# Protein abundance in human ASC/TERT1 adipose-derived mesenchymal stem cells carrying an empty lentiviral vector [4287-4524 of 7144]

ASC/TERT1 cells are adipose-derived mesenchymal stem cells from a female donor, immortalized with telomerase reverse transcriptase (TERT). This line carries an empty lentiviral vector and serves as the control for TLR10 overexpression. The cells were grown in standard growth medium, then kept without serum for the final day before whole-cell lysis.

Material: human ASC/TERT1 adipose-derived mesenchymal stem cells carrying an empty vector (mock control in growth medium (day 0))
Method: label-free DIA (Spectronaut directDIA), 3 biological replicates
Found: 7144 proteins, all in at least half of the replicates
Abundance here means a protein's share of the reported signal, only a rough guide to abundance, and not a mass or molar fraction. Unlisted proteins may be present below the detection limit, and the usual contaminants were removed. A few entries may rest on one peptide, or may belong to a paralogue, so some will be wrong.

rank,gene,accession,protein name,abundance (ppm)
4287,SPOUT1,Q5T280,28S rRNA (uridine-N(3))-methyltransferase,12
4288,MGLL,Q99685,Monoglyceride lipase,12
4289,TIGAR,Q9NQ88,"Fructose-2,6-bisphosphatase TIGAR",12
4290,TMEM245,Q9H330,Transmembrane protein 245,12
4291,SMIM20,Q8N5G0,Small integral membrane protein 20,12
4292,FMC1,Q96HJ9,Protein FMC1 homolog,12
4293,DIP2A,Q14689,Disco-interacting protein 2 homolog A,12
4294,NSMCE3,Q96MG7,Non-structural maintenance of chromosomes element 3 homolog,12
4295,NEXMIF,Q5QGS0,Neurite extension and migration factor,12
4296,CHCHD4,Q8N4Q1,Mitochondrial intermembrane space import and assembly protein 40,12
4297,CYTH3,O43739,Cytohesin-3,12
4298,GGT5,P36269,Glutathione hydrolase 5 proenzyme,11
4299,TES,Q9UGI8,Testin,11
4300,GET4,Q7L5D6,Golgi to ER traffic protein 4 homolog,11
4301,METTL13,Q8N6R0,eEF1A lysine and N-terminal methyltransferase,11
4302,RNASET2,O00584,Ribonuclease T2,11
4303,PTPN2,P17706,Tyrosine-protein phosphatase non-receptor type 2,11
4304,NME7,Q9Y5B8,Nucleoside diphosphate kinase homolog 7,11
4305,RGS20,O76081,Regulator of G-protein signaling 20,11
4306,ZNF330,Q9Y3S2,Zinc finger protein 330,11
4307,NUDT12,Q9BQG2,NAD-capped RNA hydrolase NUDT12,11
4308,GORASP1,Q9BQQ3,Golgi reassembly-stacking protein 1,11
4309,CSNK1G3,Q9Y6M4,Casein kinase I isoform gamma-3,11
4310,TMEM131,Q92545,Transmembrane protein 131,11
4311,MFAP4,P55083,Microfibril-associated glycoprotein 4,11
4312,ZCCHC24,Q8N2G6,Zinc finger CCHC domain-containing protein 24,11
4313,MRPS25,P82663,Small ribosomal subunit protein mS25,11
4314,OSBP2,Q969R2,Oxysterol-binding protein 2,11
4315,FAN1,Q9Y2M0,Fanconi-associated nuclease 1,11
4316,KIF1C,O43896,Kinesin-like protein KIF1C,11
4317,GMEB2,Q9UKD1,Glucocorticoid modulatory element-binding protein 2,11
4318,PNKD,Q8N490,Probable thioesterase PNKD,11
4319,WDR4,P57081,tRNA (guanine-N(7)-)-methyltransferase non-catalytic subunit WDR4,11
4320,ORMDL1,Q9P0S3,ORM1-like protein 1,11
4321,PCM1,Q15154,Pericentriolar material 1 protein,11
4322,VAMP4,O75379,Vesicle-associated membrane protein 4,11
4323,MAP3K2,Q9Y2U5,Mitogen-activated protein kinase kinase kinase 2,11
4324,STING1,Q86WV6,Stimulator of interferon genes protein,11
4325,AGPAT2,O15120,1-acyl-sn-glycerol-3-phosphate acyltransferase beta,11
4326,LY96,Q9Y6Y9,Lymphocyte antigen 96,11
4327,SMG9,Q9H0W8,Nonsense-mediated mRNA decay factor SMG9,11
4328,TERT,O14746,Telomerase reverse transcriptase,11
4329,TRMT1,Q9NXH9,tRNA (guanine(26)-N(2))-dimethyltransferase,11
4330,ARFIP2,P53365,Arfaptin-2,11
4331,GCLC,P48506,Glutamate--cysteine ligase catalytic subunit,11
4332,EMC3,Q9P0I2,ER membrane protein complex subunit 3,11
4333,CHMP6,Q96FZ7,Charged multivesicular body protein 6,11
4334,ATP9A,O75110,Probable phospholipid-transporting ATPase IIA,11
4335,WDR6,Q9NNW5,tRNA (34-2'-O)-methyltransferase regulator WDR6,11
4336,BIRC2,Q13490,Baculoviral IAP repeat-containing protein 2,11
4337,NHLRC3,Q5JS37,NHL repeat-containing protein 3,11
4338,RASA3,Q14644,Ras GTPase-activating protein 3,11
4339,RNF113A,O15541,E3 ubiquitin-protein ligase RNF113A,11
4340,MAT1A,Q00266,S-adenosylmethionine synthase isoform type-1,11
4341,HSPA12A,O43301,Heat shock 70 kDa protein 12A,11
4342,VPS37B,Q9H9H4,Vacuolar protein sorting-associated protein 37B,11
4343,UBR5,O95071,E3 ubiquitin-protein ligase UBR5,11
4344,TJAP1,Q5JTD0,Tight junction-associated protein 1,11
4345,LGSN,Q5TDP6,Lengsin,11
4346,MAP2,P11137,Microtubule-associated protein 2,11
4347,USP40,Q9NVE5,Ubiquitin carboxyl-terminal hydrolase 40,11
4348,HSD17B11,Q8NBQ5,Estradiol 17-beta-dehydrogenase 11,11
4349,GPS2,Q13227,G protein pathway suppressor 2,11
4350,SMAP1,Q8IYB5,Stromal membrane-associated protein 1,11
4351,CD248,Q9HCU0,Endosialin,11
4352,APOBEC3C,Q9NRW3,DNA dC->dU-editing enzyme APOBEC-3C,11
4353,PPT1,P50897,Palmitoyl-protein thioesterase 1,11
4354,NCBP2,P52298,Nuclear cap-binding protein subunit 2,11
4355,PACSIN3,Q9UKS6,Protein kinase C and casein kinase substrate in neurons protein 3,11
4356,CBX4,O00257,E3 SUMO-protein ligase CBX4,11
4357,PLVAP,Q9BX97,Plasmalemma vesicle-associated protein,11
4358,LRRC8A,Q8IWT6,Volume-regulated anion channel subunit LRRC8A,11
4359,PTAR1,Q7Z6K3,Protein prenyltransferase alpha subunit repeat-containing protein 1,11
4360,NANP,Q8TBE9,N-acylneuraminate-9-phosphatase,11
4361,NMRK1,Q9NWW6,Nicotinamide riboside kinase 1,11
4362,RASA2,Q15283,Ras GTPase-activating protein 2,11
4363,CCND3,P30281,G1/S-specific cyclin-D3,11
4364,WFS1,O76024,Wolframin,11
4365,PLEKHA8,Q96JA3,Pleckstrin homology domain-containing family A member 8,11
4366,MAPKAPK3,Q16644,MAP kinase-activated protein kinase 3,11
4367,SIRPA,P78324,Tyrosine-protein phosphatase non-receptor type substrate 1,11
4368,ZNF593,O00488,Zinc finger protein 593,11
4369,PPP2R2D,Q66LE6,Serine/threonine-protein phosphatase 2A 55 kDa regulatory subunit B delta isoform,11
4370,MGME1,Q9BQP7,Mitochondrial genome maintenance exonuclease 1,11
4371,HDGFL3,Q9Y3E1,Hepatoma-derived growth factor-related protein 3,11
4372,WWC3,Q9ULE0,Protein WWC3,11
4373,EPHB4,P54760,Ephrin type-B receptor 4,11
4374,YTHDC1,Q96MU7,YTH domain-containing protein 1,11
4375,UTP6,Q9NYH9,U3 small nucleolar RNA-associated protein 6 homolog,11
4376,TFF3,Q07654,Trefoil factor 3,11
4377,AGFG2,O95081,Arf-GAP domain and FG repeat-containing protein 2,11
4378,VMA22,Q96NT0,Vacuolar ATPase assembly protein VMA22,11
4379,SLC4A1AP,Q9BWU0,Kanadaptin,11
4380,ATPAF2,Q8N5M1,ATP synthase mitochondrial F1 complex assembly factor 2,11
4381,FNDC11,Q9BVV2,Fibronectin type III domain-containing protein 11,11
4382,FMNL2,Q96PY5,Formin-like protein 2,11
4383,UEVLD,Q8IX04,Ubiquitin-conjugating enzyme E2 variant 3,11
4384,CMPK2,Q5EBM0,"UMP-CMP kinase 2, mitochondrial",11
4385,IRF3,Q14653,Interferon regulatory factor 3,11
4386,SVIL,O95425,Supervillin,11
4387,ANKRD50,Q9ULJ7,Ankyrin repeat domain-containing protein 50,11
4388,MRPL9,Q9BYD2,Large ribosomal subunit protein bL9m,11
4389,RHOB,P62745,Rho-related GTP-binding protein RhoB,11
4390,AGPAT3,Q9NRZ7,1-acyl-sn-glycerol-3-phosphate acyltransferase gamma,11
4391,DNTTIP1,Q9H147,Deoxynucleotidyltransferase terminal-interacting protein 1,11
4392,SEC61G,P60059,Protein transport protein Sec61 subunit gamma,11
4393,TSC2,P49815,Tuberin,11
4394,MAEL,Q96JY0,Protein maelstrom homolog,11
4395,WAPL,Q7Z5K2,Wings apart-like protein homolog,11
4396,VIRMA,Q69YN4,Protein virilizer homolog,11
4397,ZNF461,Q8TAF7,Zinc finger protein 461,11
4398,ZNFX1,Q9P2E3,NFX1-type zinc finger-containing protein 1,11
4399,SEPHS2,Q99611,"Selenide, water dikinase 2",11
4400,UBE4B,O95155,Ubiquitin conjugation factor E4 B,11
4401,ICE2,Q659A1,Little elongation complex subunit 2,11
4402,HAUS4,Q9H6D7,HAUS augmin-like complex subunit 4,11
4403,TRIM31,Q9BZY9,E3 ubiquitin-protein ligase TRIM31,11
4404,CDKN2B,P42772,Cyclin-dependent kinase 4 inhibitor B,11
4405,ARK2N,Q96B23,Protein ARK2N,11
4406,SLC9A1,P19634,Sodium/hydrogen exchanger 1,11
4407,SRFBP1,Q8NEF9,Serum response factor-binding protein 1,11
4408,HEMK2,Q9Y5N5,Methyltransferase HEMK2,11
4409,FIBP,O43427,Acidic fibroblast growth factor intracellular-binding protein,11
4410,NAP1L5,Q96NT1,Nucleosome assembly protein 1-like 5,11
4411,LARP7,Q4G0J3,La-related protein 7,11
4412,UBTD1,Q9HAC8,Ubiquitin domain-containing protein 1,11
4413,SP140L,Q9H930,Nuclear body protein SP140-like protein,11
4414,ADAM5,Q6NVV9,Putative disintegrin and metalloproteinase domain-containing protein 5,11
4415,RAB3B,P20337,Ras-related protein Rab-3B,11
4416,CD274,Q9NZQ7,Programmed cell death 1 ligand 1,11
4417,USP11,P51784,Ubiquitin carboxyl-terminal hydrolase 11,11
4418,CYHR1,Q6ZMK1,Cysteine and histidine-rich protein 1,11
4419,GTF3C2,Q8WUA4,General transcription factor 3C polypeptide 2,11
4420,HMBS,P08397,Porphobilinogen deaminase,11
4421,ARIH2,O95376,E3 ubiquitin-protein ligase ARIH2,11
4422,SENP8,Q96LD8,Sentrin-specific protease 8,11
4423,NDUFA6,P56556,NADH dehydrogenase [ubiquinone] 1 alpha subcomplex subunit 6,11
4424,PBRM1,Q86U86,Protein polybromo-1,11
4425,TTLL13,A6NNM8,Tubulin polyglutamylase TTLL13,11
4426,TBRG4,Q969Z0,FAST kinase domain-containing protein 4,11
4427,CHCHD5,Q9BSY4,Coiled-coil-helix-coiled-coil-helix domain-containing protein 5,11
4428,COX16,Q9P0S2,"Cytochrome c oxidase assembly protein COX16 homolog, mitochondrial",11
4429,HNRNPLL,Q8WVV9,Heterogeneous nuclear ribonucleoprotein L-like,11
4430,PTPRG,P23470,Receptor-type tyrosine-protein phosphatase gamma,11
4431,ATRX,P46100,Transcriptional regulator ATRX,11
4432,DCUN1D2,Q6PH85,DCN1-like protein 2,11
4433,ABCD1,P33897,ATP-binding cassette sub-family D member 1,11
4434,CTSL,P07711,Procathepsin L,11
4435,IFI44L,Q53G44,Interferon-induced protein 44-like,11
4436,MRPL40,Q9NQ50,Large ribosomal subunit protein mL40,11
4437,EXPH5,Q8NEV8,Exophilin-5,11
4438,CASP6,P55212,Caspase-6,11
4439,ARMC9,Q7Z3E5,LisH domain-containing protein ARMC9,11
4440,RBM19,Q9Y4C8,Probable RNA-binding protein 19,11
4441,MRTFB,Q9ULH7,Myocardin-related transcription factor B,11
4442,EPHA2,P29317,Ephrin type-A receptor 2,11
4443,TAF10,Q12962,Transcription initiation factor TFIID subunit 10,11
4444,ARMCX1,Q9P291,Armadillo repeat-containing X-linked protein 1,11
4445,VKORC1L1,Q8N0U8,Vitamin K epoxide reductase complex subunit 1-like protein 1,11
4446,OGFOD1,Q8N543,Prolyl 3-hydroxylase OGFOD1,11
4447,SPIRE1,Q08AE8,Protein spire homolog 1,11
4448,BNIP2,Q12982,BCL2/adenovirus E1B 19 kDa protein-interacting protein 2,11
4449,STARD10,Q9Y365,START domain-containing protein 10,11
4450,OCRL,Q01968,Inositol polyphosphate 5-phosphatase OCRL,11
4451,SLC30A6,Q6NXT4,Zinc transporter 6,11
4452,IDO1,P14902,"Indoleamine 2,3-dioxygenase 1",11
4453,PLAUR,Q03405,Urokinase plasminogen activator surface receptor,11
4454,PRRC2B,Q5JSZ5,Protein PRRC2B,11
4455,DPYD,Q12882,Dihydropyrimidine dehydrogenase [NADP(+)],11
4456,RFC3,P40938,Replication factor C subunit 3,11
4457,PEX19,P40855,Peroxisomal biogenesis factor 19,11
4458,PTGS1,P23219,Prostaglandin G/H synthase 1,11
4459,GASK1B,Q6UWH4,Golgi-associated kinase 1B,11
4460,PEX11B,O96011,Peroxisomal membrane protein 11B,11
4461,TMEM70,Q9BUB7,"Transmembrane protein 70, mitochondrial",11
4462,N4BP1,O75113,NEDD4-binding protein 1,11
4463,TIMM10B,Q9Y5J6,Mitochondrial import inner membrane translocase subunit Tim10 B,11
4464,CCND1,P24385,G1/S-specific cyclin-D1,11
4465,ACYP2,P14621,Acylphosphatase-2,11
4466,IRF2BP2,Q7Z5L9,Interferon regulatory factor 2-binding protein 2,11
4467,CLEC11A,Q9Y240,C-type lectin domain family 11 member A,11
4468,EML1,O00423,Echinoderm microtubule-associated protein-like 1,11
4469,ELP3,Q9H9T3,Elongator complex protein 3,11
4470,DENND1A,Q8TEH3,DENN domain-containing protein 1A,11
4471,TANC2,Q9HCD6,Protein TANC2,11
4472,AP4E1,Q9UPM8,AP-4 complex subunit epsilon-1,11
4473,TOX4,O94842,TOX high mobility group box family member 4,10
4474,DCAF13,Q9NV06,DDB1- and CUL4-associated factor 13,10
4475,NUDT19,A8MXV4,Acyl-coenzyme A diphosphatase NUDT19,10
4476,COMMD2,Q86X83,COMM domain-containing protein 2,10
4477,LRRC17,Q8N6Y2,Leucine-rich repeat-containing protein 17,10
4478,ATG4B,Q9Y4P1,Cysteine protease ATG4B,10
4479,GSTM4,Q03013,Glutathione S-transferase Mu 4,10
4480,NAA20,P61599,N-alpha-acetyltransferase 20,10
4481,SHANK2,Q9UPX8,SH3 and multiple ankyrin repeat domains protein 2,10
4482,GOLT1B,Q9Y3E0,Vesicle transport protein GOT1B,10
4483,DIDO1,Q9BTC0,Death-inducer obliterator 1,10
4484,C1orf122,Q6ZSJ8,Uncharacterized protein C1orf122,10
4485,TMEM87B,Q96K49,Transmembrane protein 87B,10
4486,NAA30,Q147X3,N-alpha-acetyltransferase 30,10
4487,SUCO,Q9UBS9,SUN domain-containing ossification factor,10
4488,RUFY2,Q8WXA3,RUN and FYVE domain-containing protein 2,10
4489,PHC3,Q8NDX5,Polyhomeotic-like protein 3,10
4490,HDDC3,Q8N4P3,"Guanosine-3',5'-bis(diphosphate) 3'-pyrophosphohydrolase MESH1",10
4491,KLHL5,Q96PQ7,Kelch-like protein 5,10
4492,NUB1,Q9Y5A7,NEDD8 ultimate buster 1,10
4493,SCO1,O75880,"Protein SCO1 homolog, mitochondrial",10
4494,PHRF1,Q9P1Y6,PHD and RING finger domain-containing protein 1,10
4495,LPCAT1,Q8NF37,Lysophosphatidylcholine acyltransferase 1,10
4496,SLC1A4,P43007,Neutral amino acid transporter A,10
4497,CASK,O14936,Peripheral plasma membrane protein CASK,10
4498,NHERF2,Q15599,Na(+)/H(+) exchange regulatory cofactor NHE-RF2,10
4499,SNX24,Q9Y343,Sorting nexin-24,10
4500,TNFAIP3,P21580,Tumor necrosis factor alpha-induced protein 3,10
4501,ZNF148,Q9UQR1,Zinc finger protein 148,10
4502,AAR2,Q9Y312,Protein AAR2 homolog,10
4503,POLD1,P28340,DNA polymerase delta catalytic subunit,10
4504,IMPACT,Q9P2X3,Protein IMPACT,10
4505,ICAM5,Q9UMF0,Intercellular adhesion molecule 5,10
4506,ZNF706,Q9Y5V0,Zinc finger protein 706,10
4507,FN3K,Q9H479,Fructosamine-3-kinase,10
4508,HCLS1,P14317,Hematopoietic lineage cell-specific protein,10
4509,NDC80,O14777,Kinetochore protein NDC80 homolog,10
4510,COL18A1,P39060,Collagen alpha-1(XVIII) chain,10
4511,MOB3A,Q96BX8,MOB kinase activator 3A,10
4512,PROCR,Q9UNN8,Endothelial protein C receptor,10
4513,OARD1,Q9Y530,ADP-ribose glycohydrolase OARD1,10
4514,FILIP1,Q7Z7B0,Filamin-A-interacting protein 1,10
4515,ELMOD2,Q8IZ81,ELMO domain-containing protein 2,10
4516,TAOK1,Q7L7X3,Serine/threonine-protein kinase TAO1,10
4517,TPCN1,Q9ULQ1,Two pore channel protein 1,10
4518,NBN,O60934,Nibrin,10
4519,KDM1A,O60341,Lysine-specific histone demethylase 1A,10
4520,BICD1,Q96G01,Protein bicaudal D homolog 1,10
4521,NDUFAF8,A1L188,NADH dehydrogenase [ubiquinone] 1 alpha subcomplex assembly factor 8,10
4522,ARHGAP10,A1A4S6,Rho GTPase-activating protein 10,10
4523,PPP2R5B,Q15173,Serine/threonine-protein phosphatase 2A 56 kDa regulatory subunit beta isoform,10
4524,LLPH,Q9BRT6,Protein LLP homolog,10